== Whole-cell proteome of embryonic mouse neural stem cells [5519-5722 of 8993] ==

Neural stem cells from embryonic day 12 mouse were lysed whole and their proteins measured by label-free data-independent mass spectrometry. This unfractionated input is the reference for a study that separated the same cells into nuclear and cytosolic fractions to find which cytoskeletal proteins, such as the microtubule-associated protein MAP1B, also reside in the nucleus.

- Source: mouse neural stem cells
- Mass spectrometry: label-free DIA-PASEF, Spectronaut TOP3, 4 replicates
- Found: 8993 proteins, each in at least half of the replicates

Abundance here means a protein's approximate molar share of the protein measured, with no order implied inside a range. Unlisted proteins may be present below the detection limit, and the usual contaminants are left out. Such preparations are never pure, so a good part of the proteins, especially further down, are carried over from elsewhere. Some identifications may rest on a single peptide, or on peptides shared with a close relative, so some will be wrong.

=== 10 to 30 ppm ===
Acbd5: annotated in: peroxisome; Acp5: annotated in: lysosome; Acsf3: annotated in: mitochondrion; Acsl5: annotated in: mitochondrion and endoplasmic reticulum; Agpat3: annotated in: endoplasmic reticulum and nucleus; Akt2: annotated in: cytoplasm and nucleus; Alg9: annotated in: endoplasmic reticulum; Angel2; Ankmy2: annotated in: cell projection and cilium; Ankrd54: annotated in: nucleus and cytoplasm; Ano6: annotated in: cell membrane; Arl5a; Atp1a2: annotated in: membrane and cell membrane; Atp1b2: annotated in: cell membrane; Atp8a1: annotated in: cytoplasmic vesicle and secretory vesicle; Atrip: annotated in: nucleus; B3galt6: annotated in: Golgi; Bet1l: annotated in: Golgi; Bin3: annotated in: cytoplasm and cytoskeleton; Brms1: annotated in: nucleus and cytoplasm; Cacna2d1: annotated in: membrane and cell membrane; Cadm3: annotated in: cell membrane and cell junction; Capg: annotated in: nucleus and cytoplasm; Carmil3: annotated in: cytoplasm and cell membrane; Cdh11: annotated in: cell membrane; Cdkn1b: annotated in: nucleus and cytoplasm.
Celf4: annotated in: nucleus and cytoplasm; Cenpv: annotated in: chromosome and centromere; Cfap300: annotated in: cytoplasm and cytoskeleton; Chd5: annotated in: nucleus and chromosome; Chuk: annotated in: cytoplasm and nucleus; Clgn: annotated in: endoplasmic reticulum; Clybl: annotated in: mitochondrion; Cmip: annotated in: nucleus and cytoplasm; Col3a1: annotated in: secreted and extracellular space; Col4a1: annotated in: secreted and extracellular space; Coq5: annotated in: mitochondrion; Cox15: annotated in: mitochondrion; Cxxc5: annotated in: nucleus and cytoplasm; D17h6s53e; Dalrd3; Dcp1b: annotated in: cytoplasm and nucleus; Dcun1d4: annotated in: nucleus; Ddit4: annotated in: mitochondrion and cytoplasm; Ddr1: annotated in: cell membrane; Dhx57; Diaph3: annotated in: cytoplasm and nucleus; Dmrta1: annotated in: nucleus; Dnajb4: annotated in: cytoplasm and cell membrane; Dnajc16: annotated in: endoplasmic reticulum; Dnajc21: annotated in: cytoplasm and nucleus; Dpf1: annotated in: cytoplasm and nucleus.
Dtx3: annotated in: cytoplasm; Dusp3: annotated in: nucleus and cytoplasm; Eno2: annotated in: cytoplasm and cell membrane; Fancd2: annotated in: nucleus; Fgfr1op2: annotated in: cytoplasm; Flywch1: annotated in: nucleus and chromosome; Frmd5: annotated in: cell junction and adherens junction; Fstl1: annotated in: secreted; Fzd3: annotated in: membrane and cell membrane; Fzd7: annotated in: cell membrane and endosome membrane; Fzr1; Gabpb2: annotated in: nucleus; Gale; Gdpgp1: annotated in: cytoplasm; Gen1: annotated in: nucleus; Gfra1: annotated in: cell membrane and Golgi; Gimap4: annotated in: cytoplasm and cytosol; Glrx2: annotated in: mitochondrion and nucleus; Gpd1l: annotated in: cytoplasm; Gramd1a: annotated in: endoplasmic reticulum and cell membrane; Gramd4: annotated in: mitochondrion and endoplasmic reticulum; Grpel2: annotated in: mitochondrion; Gstz1: annotated in: cytoplasm; Hdac4: annotated in: nucleus and cytoplasm; Hdhd3; Hdhd5.
Hras: annotated in: cell membrane and Golgi; Hsf1: annotated in: nucleus and cytoplasm; Hspa12a: annotated in: cytoplasm and nucleus; Ifrd1; Ift46: annotated in: cytoplasm and cytoskeleton; Ing3: annotated in: nucleus; Inpp5b: annotated in: cytoplasm and cytosol; Kdm2a: annotated in: nucleus and nucleoplasm; Kdm2b: annotated in: nucleus and nucleolus; Kdm4b: annotated in: nucleus; Kdm5a: annotated in: nucleus and nucleolus; Klf12: annotated in: nucleus; Klhl42: annotated in: cytoplasm and cytoskeleton; L1cam: annotated in: cell membrane and cell projection; Lmcd1: annotated in: cytoplasm and nucleus; Lrch4: annotated in: cell membrane; Lrp1b: annotated in: membrane; Lrsam1: annotated in: cytoplasm; Lsm11: annotated in: nucleus; Ly6h: annotated in: cell membrane; Man2b1: annotated in: lysosome; Map3k7: annotated in: cytoplasm and cell membrane; Mau2: annotated in: nucleus and nucleoplasm; Med28: annotated in: nucleus and cytoplasm; Meis3: annotated in: nucleus; Minpp1: annotated in: endoplasmic reticulum and secreted.
Mmrn1: annotated in: secreted; Mon1b; Mrpl30: annotated in: mitochondrion; Mtcl1: annotated in: lateral cell membrane and apical cell membrane; Mtmr12: annotated in: cytoplasm and sarcoplasmic reticulum; Mtrfr: annotated in: mitochondrion; Mutyh: annotated in: nucleus and mitochondrion; Nfx1: annotated in: nucleus; Ngly1: annotated in: cytoplasm; Nmnat3: annotated in: mitochondrion; Nol8: annotated in: nucleus and nucleolus; Nos1ap: annotated in: cell projection and filopodium; Npas3: annotated in: nucleus; Npc1: annotated in: late endosome membrane and lysosome; Nsd1: annotated in: nucleus and chromosome; Nub1: annotated in: nucleus; Ophn1: annotated in: postsynapse and presynapse; Ovca2; P3h1: annotated in: endoplasmic reticulum and secreted; Paat: annotated in: cytoplasm and mitochondrion; Pdcd2l; Pex11b: annotated in: peroxisome; Pgap2: annotated in: Golgi; Phc1: annotated in: nucleus; Phkg2; Plcb1: annotated in: nucleus and cytoplasm.
Polrmt: annotated in: mitochondrion; Pou3f4: annotated in: nucleus; Psd2: annotated in: cell membrane and cell projection; Ptpn13: annotated in: cytoplasm and cytoskeleton; Pwp2: annotated in: nucleus and nucleolus; Rab3gap1: annotated in: cytoplasm and endoplasmic reticulum; Rab3il1; Rad1: annotated in: nucleus; Rasa3; Rce1: annotated in: endoplasmic reticulum; Rdh13: annotated in: mitochondrion; Relch: annotated in: recycling endosome and Golgi; Rfxap: annotated in: nucleus; Rin3: annotated in: cytoplasm and cytoplasmic vesicle; Riox1: annotated in: nucleus and nucleolus; Rnaseh1: annotated in: cytoplasm; Rnf138: annotated in: chromosome; Rnf8: annotated in: nucleus and cytoplasm; Robo2: annotated in: membrane; Rogdi: annotated in: nucleus and presynapse; Rpf1: annotated in: nucleus and nucleolus; Rragd: annotated in: cytoplasm and nucleus; Rxfp1: annotated in: cell membrane; Senp1: annotated in: nucleus and cytoplasm; Serf1: annotated in: cytoplasm and cytosol; Sgtb.
Shq1: annotated in: cytoplasm and cytosol; Slc30a9: annotated in: mitochondrion and nucleus; Slc35b1: annotated in: endoplasmic reticulum; Slc38a2: annotated in: cell membrane; Slc6a9: annotated in: cell membrane; Slit1: annotated in: secreted; Smim12: annotated in: membrane; Smyd3: annotated in: cytoplasm and nucleus; Sncb: annotated in: cytoplasm; Snta1: annotated in: cell membrane and sarcolemma; Snx8: annotated in: early endosome membrane; Snx9: annotated in: cytoplasmic vesicle membrane and cell membrane; Spdl1: annotated in: cytoplasm and cytoskeleton; Ssh2: annotated in: cytoplasm and cytoskeleton; Stard3nl: annotated in: late endosome membrane; Stmp1: annotated in: mitochondrion; Taf10: annotated in: nucleus; Tbc1d23: annotated in: Golgi and cytoplasmic vesicle; Tbc1d24: annotated in: cell membrane and cytoplasm; Tbck: annotated in: cytoplasm and cytoskeleton; Tfb1m: annotated in: mitochondrion; Tgfbrap1: annotated in: cytoplasm and early endosome; Tgoln1: annotated in: cell membrane and Golgi; Tmco6: annotated in: membrane; Tmem128: annotated in: membrane; Tmem138: annotated in: vacuole and cell projection.
Tnfaip8: annotated in: cytoplasm; Trmt44: annotated in: cytoplasm; Trpc2: annotated in: membrane; Tsc22d4: annotated in: nucleus and cytoplasm; Tulp3: annotated in: nucleus and cell membrane; Ube2e2; Uprt: annotated in: cytoplasm and nucleus; Usf2: annotated in: nucleus; Usp38: annotated in: cytoplasm and nucleus; Utp11: annotated in: nucleus and nucleolus; Vps37c: annotated in: late endosome membrane; Wdr73: annotated in: cytoplasm and cytoskeleton; Wdr83: annotated in: cytoplasm and lysosome; Xpnpep3: annotated in: mitochondrion and cytoplasm; Xxylt1: annotated in: endoplasmic reticulum; Yaf2: annotated in: nucleus; Zfp62: annotated in: nucleus; Zfyve26: annotated in: cytoplasm and cytoskeleton; Znf131: annotated in: nucleus; Znf316: annotated in: nucleus; Znf385a: annotated in: cytoplasm and nucleus; Znf668: annotated in: nucleus.